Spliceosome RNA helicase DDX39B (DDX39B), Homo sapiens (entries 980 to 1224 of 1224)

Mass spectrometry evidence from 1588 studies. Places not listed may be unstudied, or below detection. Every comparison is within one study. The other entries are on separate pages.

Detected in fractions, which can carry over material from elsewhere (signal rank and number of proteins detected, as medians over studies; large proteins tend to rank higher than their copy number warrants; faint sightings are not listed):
dental pulp stem cells, culture medium: rank 310 of 2300 (1 study)
fibroblasts, culture medium: rank 240 of 1300 (1 study)
pancreatic cancer cell lines, cell surface: rank 390 of 3600 (1 study)
HBEC34-KT cells, culture medium: rank 460 of 5000 (1 study)
frontal cortex, sarkosyl-insoluble fraction: rank 250 of 1400 (2 studies, 180 to 310)
THP-1 cells, culture medium: rank 300 of 2000 (1 study)
H1650 cells, culture medium: rank 180 of 730 (1 study)
16HBE14o- cells, microvesicles (Homo sapiens with Mycobacteroides abscessus): rank 460 of 4500 (1 study)
lung adenocarcinoma cell lines, membranes: rank 320 of 2200 (1 study)
1411H cells, culture medium: rank 220 of 990 (1 study)
COLO 205 cells, extracellular vesicles: rank 310 of 2100 (1 study)
SK-BR-3 cells, membranes: rank 340 of 2500 (1 study)
SiHa cells, cytoplasm: rank 320 of 2200 (1 study)
umbilical vein endothelial cells, mitochondria: rank 370 of 2900 (1 study)
liver, low-speed pellet: rank 420 of 3600 (1 study)
MIHA cells, extracellular vesicles: rank 300 of 1800 (1 study)
AsPC-1 cells, culture medium: rank 260 of 1300 (1 study)
OMM2.5 cells, extracellular vesicles: rank 280 of 1600 (1 study)
kidney tubulointerstitium, extracellular matrix-enriched fraction: rank 280 of 1500 (1 study)
Jurkat cells, extracellular vesicles: rank 460 of 4100 (2 studies, 320 to 590)
U2OS cells, mitochondria-enriched membranes: rank 440 of 3900 (1 study)
neuroblastoma xenograft, plasma membrane: rank 470 of 4300 (1 study)
Jurkat cells, SMA-resistant membranes: rank 280 of 1500 (1 study)
HEK293 cells, polysome fractions 11-20: rank 350 of 2300 (1 study)
HT-29 cells, extracellular vesicles: rank 360 of 2300 (1 study)
HEK293 cells, culture medium: rank 330 of 1900 (2 studies, 140 to 510)
KU812 cells, RNA-binding proteome: rank 280 of 1400 (1 study)
neuroblastoma tumoroids, culture medium: rank 270 of 1200 (1 study)
3D bone model, culture medium: rank 370 of 2300 (1 study)
Huh7 cells, polysomes (Homo sapiens with Poliovirus): rank 250 of 990 (1 study)
H2228 cells, culture medium: rank 290 of 1300 (1 study)
PC-3 cells, membranes: rank 540 of 4600 (1 study)
HCT116 cells, cytoplasm: rank 440 of 3000 (2 studies, 430 to 450)
HEK293F cells, microsomes: rank 490 of 3500 (1 study)
Huh7 cells, polysomes: rank 260 of 990 (1 study)
SH-SY5Y cells, extracellular neuromelanin-like granules: rank 360 of 1900 (1 study)
HUVEC, extracellular matrix deposit: rank 350 of 1700 (1 study)
HCT116 cells, membranes: rank 490 of 3100 (2 studies, 230 to 760)
cerebral cortex, microvessels: rank 710 of 6100 (1 study)
HepG2 cells, culture medium: rank 310 of 1100 (1 study)
circulating angiogenic cells, culture medium: rank 310 of 1100 (1 study)
Huh7 cells, culture medium: rank 350 of 1400 (1 study)
ASC52telo cells, extracellular vesicles: rank 580 of 3700 (1 study)
K562 cells, extracellular vesicles: rank 330 of 1200 (1 study)
AGS cells, extracellular vesicles (Homo sapiens with Helicobacter pylori): rank 380 of 1600 (1 study)
LN-308 cells, culture medium: rank 320 of 1100 (1 study)
Huh7 cells, nucleus: rank 640 of 4200 (1 study)
NBL-S cells, plasma membrane: rank 690 of 4800 (1 study)
BEAS-2B cells, cytoplasm: rank 620 of 3800 (1 study)
THP-1 macrophages, culture medium: rank 350 of 1200 (1 study)
HEK293 cells, mitochondria: rank 750 of 5600 (4 studies, 440 to 1100)
pancreatic stellate cells, culture medium: rank 470 of 2100 (1 study)
MDA-MB-231 cells, cytosol: rank 660 of 4200 (1 study)
Caco-2 cells, extracellular vesicles: rank 420 of 1700 (1 study)
pancreatic cancer cell lines, culture medium: rank 660 of 4100 (1 study)
colorectal cancer cell lines, culture medium: rank 660 of 4100 (1 study)
stem cells from human exfoliated deciduous teeth, culture medium: rank 480 of 2100 (1 study)
retina, lysis buffer extract: rank 700 of 4400 (1 study)
vascular smooth muscle cells, extracellular vesicles: rank 670 of 3900 (1 study)
myotubes, culture medium: rank 540 of 2500 (1 study)
induced pluripotent stem cells, mitochondria-enriched membranes: rank 630 of 3300 (1 study)
bronchial epithelial cells, mucus: rank 730 of 4000 (1 study)
lung cancer cell lines, culture medium: rank 760 of 4100 (1 study)
glioblastoma cells, mitochondria-associated membranes: rank 1000 of 7500 (1 study)
iPSC-derived cardiac fibroblast matrix, decellularized extracellular matrix: rank 920 of 5700 (1 study)
retina, RIPA buffer extract: rank 830 of 4600 (1 study)
NCI-H358 cells in decellularized lung scaffold, extracellular matrix extract (Homo sapiens with Rattus norvegicus): rank 670 of 3000 (1 study)
SH-SY5Y cells, cell surface: rank 590 of 2300 (1 study)
C91/PL cells, virions (Homo sapiens with Human T-lymphotropic virus 1): rank 560 of 2100 (1 study)
BxPC-3 cells, extracellular vesicles: rank 770 of 3600 (2 studies, 190 to 1300)
hippocampus, RIPA buffer extract: rank 820 of 4200 (1 study)
angular gyrus, Sarkosyl-soluble fraction: rank 820 of 4000 (1 study)
apoptotic bodies, extracellular vesicles: rank 610 of 2200 (1 study)
cancer-associated fibroblasts, culture medium: rank 830 of 4100 (1 study)
nasal epithelial cells, mucus: rank 810 of 4000 (1 study)
Caco-2 cells, membranes: rank 670 of 2600 (1 study)
SK-N-AS cells, plasma membrane: rank 880 of 4400 (1 study)
K562 cells, NP-40-soluble fraction: rank 1000 of 5400 (1 study)
MOLM-14 cells, extracellular vesicles: rank 750 of 2800 (1 study)
IMR-90 cells, soluble fraction: rank 1200 of 7100 (1 study)
HCT116 cells, mitochondria: rank 760 of 2700 (1 study)
myoblasts, membranes: rank 820 of 3000 (1 study)
liver, microsomes: rank 930 of 3800 (1 study)
iPSC-derived astrocytes, extracellular vesicles (Homo sapiens with JC polyomavirus): rank 910 of 3600 (1 study)
spinal cord, synaptoneurosomes: rank 1100 of 5500 (1 study)
NLF cells, plasma membrane: rank 1000 of 4300 (1 study)
K562 cells, lysosomal insoluble fraction: rank 950 of 3600 (1 study)
angular gyrus, sarkosyl-insoluble fraction: rank 1000 of 4000 (1 study)
NB-EBC1 cells, plasma membrane: rank 1100 of 5000 (1 study)
iPSC-derived motor neurons, synaptosomes: rank 930 of 3300 (1 study)
HEK293T cells, extracellular vesicles: rank 920 of 3100 (2 studies, 620 to 1200)
LNCaP cells, extracellular vesicles: rank 1100 of 3800 (1 study)
IMR-90 cells, insoluble fraction: rank 1500 of 7300 (1 study)
IMR-5 cells, plasma membrane: rank 1200 of 4500 (1 study)
fibroblasts, cytosol: rank 1400 of 6100 (1 study)
fibroblasts, cytosol (Homo sapiens with Murine respirovirus): rank 1400 of 5900 (1 study)
SH-SY5Y cells, plasma membrane: rank 1300 of 4600 (1 study)
fibroblasts, organelles: rank 1600 of 6700 (1 study)
hippocampus, lysis buffer extract: rank 1300 of 4300 (1 study)
cerebral cortex, synaptoneurosomes: rank 1400 of 5400 (1 study)
fibroblasts, organelles (Homo sapiens with Murine respirovirus): rank 1900 of 6700 (1 study)

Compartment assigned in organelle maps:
nucleus: U2OS cells, NCI-H1975 cells, NCI-H2009 cells, NCI-H727 cells, HEK293 cells, SGBS preadipocytes, THP-1 cells, CFBE41o- cells
nucleus, including speckles: HCC827 cells, MCF7 cells, NCI-H322 cells, U251 cells

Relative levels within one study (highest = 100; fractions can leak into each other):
2102Ep cells 100, embryonic stem cells 92, foreskin fibroblasts 46
induced pluripotent stem cells 100, iPSC-derived endothelial cells 42, HUVEC 30
fractions of trophectoderm stem cells: whole 100, nanovesicles 10
stromal vascular fraction 100, white adipose tissue 40, adipocytes 34
HepG2 cells 100, Hep3B cells 79, PLC/PRF/5 cells 70, Huh7 cells 70, down to SNU-387 cells 46
SW1990 cells 100, Panc 10.05 cells 53, MIA PaCa-2 cells 48, HPAC cells 41, down to PANC-1 cells 29
HepG2 cells 100, Hep3B cells 79, Huh7 cells 70, PLC/PRF/5 cells 70, down to SNU-387 cells 45
PANC-1 cells 100, PANC-1 and stellate cell co-culture 79, pancreatic stellate cells 12
PANC-1 cells 100, PANC-1 and stellate cell co-culture 87, pancreatic stellate cells 47
NIH:OVCAR-3 cells 100, IGROV1 cells 75, KURAMOCHI cells 72, JHOC-5 cells 70, down to CaOV3 cells 22
gastric tumor tissue immune cells 100, gastric tumor tissue 65, gastric tumor stroma 50
fractions of neural stem cells: nucleus 100, whole 33, cytosol 28
fractions of HEK293T cells: whole 100, microsomes 68, REEP5-positive ER membrane vesicles 29
fractions of MDA-MB-231 cells: small extracellular vesicles 100, large extracellular vesicles 89, blebbisomes 50, motile vesicles 33

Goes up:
surgically resected breast tissue from patients with triple-negative breast cancer; triple-negative breast tumor vs matched adjacent non-tumor tissue: 1.8-fold (n=9)
esophageal epithelial biopsies from adults; eosinophilic esophagitis vs healthy control: 1.5-fold (n=10)
human HEK293T cells; MG132 vs DMSO in cysteine-free medium: 1.8-fold (n=4)
hepatic progenitor cells (day 9 of differentiation) derived from human embryonic stem cells; HNF4A DNA-binding domain deletion vs wild type, at day 9: 1.5-fold (n=4)
human HMC3 microglial cells; narciclasine (24 h) vs DMSO: 1.5-fold (n=3)
polysomes isolated from human Huh7 cells; poliovirus (4 h) vs mock: 2.1-fold (n=3)
human induced pluripotent stem cells 201B7 vs human dermal fibroblasts HDF1388 in culture; iPSC 201B7 vs parental dermal fibroblasts: 4-fold (n=3)
small extracellular vesicles from the supernatant of human iPSC-derived astrocytes; JC polyomavirus infection (day 14) vs mock infection: 2-fold (n=4)
small extracellular vesicles from the supernatant of human iPSC-derived astrocytes; JC polyomavirus infection (day 21) vs mock infection: 4.5-fold (n=4)
small extracellular vesicles from the supernatant of human iPSC-derived astrocytes; JC polyomavirus infection (day 28) vs mock infection: 7.4-fold (n=4)
small extracellular vesicles from the supernatant of human iPSC-derived astrocytes; TNFα and IL-1β stimulation (14 days) vs unstimulated: 4.6-fold (n=5)
formalin-fixed paraffin-embedded kidney transplant biopsies from patients; polyomavirus BK nephropathy vs stable graft function control: 3.6-fold (n=5, technical repeats)
immortalized human KM155C25 skeletal muscle satellite cells; differentiation day 3 (72 h) vs proliferating myoblasts (day -1): 1.4-fold (n=3)
immortalized human KM155C25 skeletal muscle satellite cells; differentiation day 4 (96 h) vs proliferating myoblasts (day -1): 1.4-fold (n=3)
formalin-fixed paraffin-embedded liver tissue from patients with hepatocellular carcinoma; lymphocyte-rich hepatocellular carcinoma vs adjacent normal tissue: 1.5-fold (n=13)
early-stage non-small cell lung cancer tumours; large cell neuroendocrine carcinoma vs adenocarcinoma: 1.3-fold (n=10)
mitochondria isolated from human MCF-7 cells; hypoxia (1% O2) vs normoxia: 2.7-fold
extracellular vesicles secreted by human MOLM-14 acute myeloid leukemia cells; 100 nM crenolanib vs DMSO control: 1.4-fold (n=3)
extracellular vesicles secreted by human MOLM-14 acute myeloid leukemia cells; 10 nM crenolanib plus 50 nM HPI-1 vs DMSO control: 1.3-fold (n=3)
formalin-fixed paraffin-embedded pancreas tissue from people; pancreatoblastoma vs normal: 1.7-fold (n=9)
sonicate fluid from arthroplasty components removed at revision surgery from people; periprosthetic joint infection vs non-infectious arthroplasty failure: 1.8-fold (n=24)
laser-microdissected grey matter of temporal cortex from human post-mortem brain; semantic dementia vs non-demented controls: 1.7-fold (n=22)

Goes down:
extracellular vesicles isolated from human amniotic fluid; term vs second trimester gestation: 2.4-fold (n=6)
primary B cells isolated from human peripheral blood and cultured; EBV infection (7 days) vs uninfected: 1.4-fold (n=3)
primary B cells isolated from human peripheral blood and cultured; EBV infection (14 days) vs uninfected: 1.4-fold (n=3)
primary B cells isolated from human peripheral blood and cultured; EBV infection (28 days) vs uninfected: 1.4-fold (n=3)
human induced pluripotent stem cells undergoing hepatogenic differentiation; day 12 of HC3X differentiation vs day 0 undifferentiated: 1.7-fold (n=4)
human hTERT RPE-1 retinal pigment epithelial cells; ionizing radiation-induced senescence vs proliferating cells: 2-fold (n=4)
human Huh7 hepatoma cells; MERS-CoV infection (24 h) vs mock: 1.4-fold (n=3)
induced hepatocytes differentiated from human iPSCs in culture vs human induced pluripotent stem cells; induced hepatocytes vs iPSCs, both control: 1.6-fold (n=5)
human iPSC-derived NGN2-induced glial-free excitatory neurons (igNeurons) differentiated from iPSCs; day 40 neurons vs undifferentiated iPSCs: 3-fold (n=3)
human iPSC-derived cardiomyocytes; day 60 vs day 5 of maturation, wild type: 1.9-fold (n=3)
human iPSC-derived cardiomyocytes; day 60 vs day 5 of maturation, cTnC D65A mutant: 1.5-fold (n=3)
human KOLF2.1J iPSCs differentiated into neurons in culture; day 28 of neuronal differentiation vs undifferentiated iPSCs: 1.5-fold (n=5)
human Ff-I01 iPSCs differentiated into hepatocyte-like cells in 2D culture; day 21 of differentiation vs day 0 iPSCs: 1.9-fold (n=3)
lysosomes isolated by Lyso-IP from human K562 CRISPRi cells (total lysosomal extract); MYLIP knockdown vs non-targeting control: 1.5-fold (n=3)
lysosomes isolated by Lyso-IP from human K562 CRISPRi cells (total lysosomal extract); ATP6V1E1 knockdown vs non-targeting control: 2.2-fold (n=3)
membrane proteins from human lung adenocarcinoma cell lines; CL1-5 cell line vs CL1-0 cell line: 2.1-fold (n=3)
monocyte-derived myeloid cells from healthy human blood donors vs monocytes from healthy human blood donors; M1 macrophages vs monocytes: 2.2-fold (n=3)
monocyte-derived myeloid cells from healthy human blood donors vs monocytes from healthy human blood donors; M2 macrophages vs monocytes: 2.4-fold (n=3)
human MDA-MB-231 breast cancer cells; palbociclib (7 days) vs DMSO, in serum-containing medium: 1.5-fold (n=2)
human MDA-MB-231 breast cancer cells; palbociclib (7 days) vs DMSO, serum-free medium for the last 24 h: 1.3-fold (n=3)
human MDA-MB-231 triple-negative breast cancer cells; radioresistant vs parental (radiosensitive): 1.5-fold (n=3)
human OV231 ovarian cancer cells; wheldone (1 µM, 24 h) vs DMSO: 1.6-fold (n=3)
human RD-ES Ewing sarcoma cells with doxycycline-inducible EWSR1-FLI1 shRNA; doxycycline-induced EWSR1-FLI1 knockdown vs untreated: 1.6-fold (n=3)
human ReNcell neural stem cells differentiated into neurons; day 18 vs day 0 of neuronal induction, 2D culture: 1.6-fold (n=2)
human ReNcell neural stem cells differentiated into neurons; day 18 vs day 0 of neuronal induction, 3D culture: 1.3-fold (n=2)
human RPE1 cells arrested in G1 with palbociclib; palbociclib alone (enlarged) vs palbociclib plus Torin1 for 6 days: 1.3-fold (n=3)
human SKOV3-IP1 ovarian cancer cells; 500 nM decitabine vs untreated: 1.8-fold (n=3)
tumour interstitial fluid from human skin tumour biopsies; squamous cell carcinoma vs basal cell carcinoma: 2-fold (n=7)
tissue-engineered human veins; reconditioning with whole blood vs decellularized: 1.4-fold (n=15)
human WI-38 fibroblast cells; aging vs control: 2-fold

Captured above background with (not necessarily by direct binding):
anti-FLAG pull-downs from human DU145 cells; SpCas9-Flag pull-down vs negative control pull-down: 120-fold (n=3)
streptavidin BioID pull-downs from human HEK293 T-REx Flp-In cells; BirA*-ALKBH5 pull-down vs BirA* alone: 12-fold (n=3)
BioID proximity-labeling pull-downs from human Flp-In T-REx 293 cells; BirA-ADAR1 p110 vs BirA-GFP, untreated: 2.9-fold (n=3)
BioID proximity-labeling pull-downs from human Flp-In T-REx 293 cells; BirA-ADAR1 p110 vs BirA-GFP, both interferon alpha 2a treated: 2.6-fold (n=3)
BioID proximity-labeling pull-downs from human Flp-In T-REx 293 cells; BirA-ADAR1 p110 vs BirA-GFP, both poly(I:C) treated: 2.2-fold (n=3)
BioID proximity-labeling pull-downs from human Flp-In T-REx 293 cells; BirA-ADAR1 p110 EAA mutant vs BirA-GFP, untreated: 3.4-fold (n=3)
BioID proximity-labeling pull-downs from human Flp-In T-REx 293 cells; BirA-ADAR1 p110 EAA mutant vs BirA-GFP, both interferon alpha 2a treated: 2.4-fold (n=3)
streptavidin pull-downs of biotinylated nuclear proteins from human HCT116 cells; RBM42-APEX2 pull-down vs parental control without APEX2, both etoposide-treated: 2.7-fold (n=3)
immunoprecipitates from human HCT116 cells with the wild-type HUWE1 cysteine re-introduced at the endogenous locus; HUWE1 pull-down vs IgG control, HUWE1-WT cells: 2.1-fold (n=3)
biotinylated RNA oligonucleotide pull-downs from nuclear extract of human HEK293 cells; PTBP1 decoy oligonucleotide pull-down vs scrambled oligonucleotide pull-down: 2.1-fold (n=3)
anti-FLAG pull-downs from human HEK-293 cells; full-length MAGOH pull-down vs anti-FLAG control: 4.9-fold (n=3)
endogenous immunopurifications from human HEK293A cells; YAP1 antibody IP in parental cells vs YAP1 antibody IP in YAP1 knockout cells: 3.1-fold (n=3)
streptavidin pull-downs from human HEK 293-FT cells; BirA-PABPN1 pull-down vs mock, both with non-targeting siRNA: quantified only in PABPN1 siNT (n=2)
anti-SOX11 or IgG co-immunoprecipitations from formaldehyde-crosslinked human JeKo-1 mantle cell lymphoma cells; SOX11 antibody pull-down vs IgG control: 3.2-fold (n=3)
anti-GFP pull-downs from human K562 cells; GFP-USP7 pull-down vs GFP alone: quantified only in GFP-USP7 (n=3)
pull-downs from liver metastasis tumor tissue of a patient with rectal adenocarcinoma; anti-ORF1p pull-down vs mouse IgG pull-down, tumor tissue: quantified only in anti-ORF1p tumor (n=3)
anti-Flag BAR pull-downs from human MCF7-Tet-Off cells with inducible ERα-Flag; ERα-Flag BAR without doxycycline vs with doxycycline (ERα-Flag silenced): 7.1-fold (n=3)
BAR pull-downs from human MCF7 cells; ERα BAR vs no-primary-antibody control: 40-fold (n=3)
anti-GFP pull-downs from human MDA-MB-231 cells expressing SRSF7-GFP vs anti-GFP pull-downs from human MDA-MB-231 cells expressing GFP; SRSF7-GFP pull-down vs GFP alone, both with DMSO-free untreated cells: 2.9-fold (n=4)
RIME pull-downs from human OCI-Ly7 lymphoma cells; anti-BCOR pull-down vs rabbit IgG, DMSO-treated cells: 4.3-fold (n=4)
streptavidin-enriched proteins from human SJSA-1 cells photo-crosslinked with clickable probes; probe 2 vs Navtemadlin alone without probe: 2-fold (n=4)
streptavidin-type (NeutrAvidin) enrichment of probe-labelled proteins from human SJSA-1 cells; OB-b3 probe vs parent compound OB-b alone: 2.2-fold (n=4)
biotin-neutravidin enrichments of photo-crosslinked, clicked proteins from human SJSA-1 osteosarcoma cells; probe PP-2 vs parent compound without probe: 2.8-fold (n=4)
anti-GFP pull-downs from human U2OS cells; GFP-TPX2 pull-down vs GFP alone: quantified only in GFP-TPX2 (n=3)
immunoprecipitates from human U2OS cells; MCL1 pull-down vs control IgG, in HUWE1 siRNA cells: 3-fold (n=3)

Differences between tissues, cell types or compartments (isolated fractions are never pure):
Homo sapiens; embryonal carcinoma cells vs foreskin fibroblasts: 2.3-fold higher (n=3)
Homo sapiens A549 cells; late vs early endosomes, infected without amphotericin B: 1.6-fold lower (n=3)
Homo sapiens; primary adipocytes vs stromal vascular fraction: 2.9-fold lower (n=7)
Homo sapiens cardiac progenitor cells extracellular vesicles; P1 subpopulation vs unfractionated bulk sEVs: 2.8-fold lower (n=4)
small extracellular vesicles from human cardiac progenitor cell cultures, SEC-separated; P1 vs P2 subpopulation: 1.8-fold lower (n=4)
Homo sapiens CD4+ T cells; nucleus vs cytosol, resting cells: 5.4-fold higher (n=3)
Homo sapiens cultured cells; nucleus vs cytoplasm in mock-infected cells: 17-fold higher (n=4)
Homo sapiens; embryonic stem cells vs foreskin fibroblasts: 2-fold higher (n=3)
Homo sapiens; foreskin fibroblasts vs H9 embryonic stem cells: 1.5-fold lower (n=3)
Homo sapiens; foreskin fibroblasts vs HS980 embryonic stem cells: 1.4-fold lower (n=3)
Homo sapiens foreskin fibroblasts; nuclear vs cytoplasmic fraction, mock-infected: 37-fold higher (n=3)
Homo sapiens HEK293F cells; nuclear fraction vs cytoplasmic fraction: 7-fold higher (n=4)
human HEK293T cells expressing cleavable epitope-tagged REEP5; microsomes vs cell lysate: 1.5-fold lower (n=3)
human HEK293T cells expressing cleavable epitope-tagged SEC61b; microsomes vs cell lysate: 1.5-fold lower (n=3)
Homo sapiens; HepG2 cells vs PH5CH hepatocytes: 1.7-fold higher (n=3)
Homo sapiens; HUVECs vs iPSCs: 2.7-fold lower (n=3)
Homo sapiens iPSC-derived cortical neurons; neurites vs somata, wild-type ZNF804A: 2.3-fold lower (n=5)
extracellular vesicles from conditioned medium of human Jurkat cells; 30,000 g pellet vs 10,000 g pellet: 1.6-fold lower (n=3)
extracellular vesicles from conditioned medium of human Jurkat cells; 100,000 g pellet vs 10,000 g pellet: 1.6-fold lower (n=3)
Homo sapiens; KURAMOCHI vs OVSAHO cells: 1.5-fold higher (n=6)
Homo sapiens; KURAMOCHI vs CAOV3 cells: 3.2-fold higher (n=6)
sorted cells of the IDH1-mutant astrocytoma-derived line LGG275 after growth factor withdrawal; CD44-negative GLAST-negative oligodendrocyte-like cells vs CD44-positive GLAST-positive astrocyte-like cells: 1.9-fold higher (n=3)
Homo sapiens; liver sinusoidal endothelial cells vs hepatocytes: 2.3-fold higher (n=3)
laser-microdissected formalin-fixed paraffin-embedded lung sections from people with idiopathic pulmonary fibrosis; blood vessels vs alveoli: 3.4-fold higher (n=3)
extracellular vesicles from human MDA-MB-231 breast cancer cells; MoVes vs small EVs: 2.9-fold lower (n=3)
human neural stem cells; nucleus vs whole cell input: 2.9-fold higher (n=4)
human neural stem cells; nucleus vs cytosol: 3.5-fold higher (n=4)
Homo sapiens; hSYN1::dTomato+ neurons vs SOX2::EGFP+ progenitors at day 40: 1.4-fold higher (n=3)
Homo sapiens; stroma vs tumor epithelium: 1.6-fold lower (n=15)
Homo sapiens; PC3 vs 22RV1 cells, both vehicle controls in full medium: 2.1-fold higher (n=2)
Homo sapiens; skull vs pelvis: 1.5-fold lower (n=15)
Homo sapiens; tumor cell compartment vs stroma compartment, primary tumor: 8.5-fold higher (n=12)
human SW480 colorectal cancer cells; small extracellular vesicles vs cell lysate: 77-fold lower (n=3)
human SW480 colorectal cancer cells; large extracellular vesicles vs cell lysate: 56-fold lower (n=3)
human SW480 colorectal cancer cells; small membrane-bound remnants vs cell lysate: 4.3-fold lower (n=3)
human SW620 colorectal cancer cells; small extracellular vesicles vs cell lysate: 280-fold lower (n=3)
human SW620 colorectal cancer cells; large extracellular vesicles vs cell lysate: 34-fold lower (n=3)
human SW620 colorectal cancer cells; small membrane-bound remnants vs cell lysate: 4-fold lower (n=3)
Homo sapiens trophectoderm stem cells; extruded nanovesicles vs whole cell lysate: 12-fold lower (n=5)
Homo sapiens trophectoderm stem cells; extracellular vesicles vs whole cell lysate: 16-fold lower (n=6)
Homo sapiens; visceral vs subcutaneous adipose tissue: 1.7-fold higher (n=32)
Homo sapiens; whole adipose tissue vs stromal vascular fraction: 2.3-fold lower (n=7)

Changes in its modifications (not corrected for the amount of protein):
K32 acetylation (Q13838): human HAP1 cells; HDAC3 knockout with catalytically inactive HDAC3 vs wild type: 1.7-fold higher (n=3)
S38 phosphorylation (Q13838): mononuclear cells from acute myeloid leukemia patient blood, snap-frozen; overnight delay vs direct processing, both snap-frozen: 9.9-fold higher (n=2)
S41 phosphorylation (Q13838): mononuclear cells from acute myeloid leukemia patient blood, snap-frozen; overnight delay vs direct processing, both snap-frozen: 10-fold higher (n=2)
T172 phosphorylation (Q13838): human OVCAR5 ovarian cancer cells; cisplatin for 24 h vs untreated, V5 control cells: 1.8-fold lower (n=4)
T172 phosphorylation (Q13838): human OVCAR5 ovarian cancer cells; cisplatin for 24 h vs untreated, V5-CT45 cells: 2.4-fold lower (n=4)
T172 phosphorylation (Q13838): human RPE-1 retinal pigment epithelial cells; DYRK1A(WT)-SFB overexpression vs parental: 1.8-fold lower (n=4)
T172 phosphorylation (Q13838): human RPE-1 retinal pigment epithelial cells; kinase-dead DYRK1A(K188R)-SFB vs wild-type DYRK1A-SFB overexpression: 1.6-fold higher (n=4)
T20 phosphorylation (Q13838): human pancreatic ductal adenocarcinoma cells; copanlisib plus subasumstat (24 h) vs vehicle control (24 h): 1.9-fold higher (n=3)
Y13 phosphorylation (Q13838): human BL-2 Burkitt lymphoma cells; 30 min anti-IgM stimulation vs unstimulated, both with DMSO solvent: 1.8-fold higher (n=2)